**Equus caballus ANP32A (Acidic leucine-rich nuclear phosphoprotein 32 family member) [A0A9L0SB15]**

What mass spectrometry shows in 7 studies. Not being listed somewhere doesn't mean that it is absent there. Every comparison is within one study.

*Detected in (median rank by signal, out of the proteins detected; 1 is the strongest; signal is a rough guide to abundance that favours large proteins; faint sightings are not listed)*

- endometrium — rank 160 of 2000 (1 study)
- superficial digital flexor tendon — rank 310 of 4600 (1 study)
- deep digital flexor tendon — rank 410 of 3900 (1 study)
- common digital extensor tendon — rank 460 of 3800 (1 study)
- articular cartilage — rank 470 of 3000 (1 study)
- yolk sac fluid — rank 320 of 660 (1 study)
- right atrium — rank 780 of 3000 (1 study)
- left atrium — rank 820 of 2800 (2 studies, 780 to 850)
- left ventricle — rank 860 of 2700 (1 study)
- myofibroblasts — rank 1500 of 3200 (1 study)

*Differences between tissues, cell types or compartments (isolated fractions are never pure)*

- superficial digital flexor tendon vs common digital extensor tendon, in Equus caballus: 1.6x higher (n=19)